**A0A287RRS2 – Eukaryotic translation initiation factor 3 subunit E in Hordeum vulgare**

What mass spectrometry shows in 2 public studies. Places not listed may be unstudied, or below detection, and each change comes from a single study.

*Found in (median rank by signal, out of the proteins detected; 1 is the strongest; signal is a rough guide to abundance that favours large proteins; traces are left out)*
* root tip [no. 510 of 3900 (1 study)]
* root [no. 630 of 1900 (1 study)]
* shoot [no. 610 of 1800 (1 study)]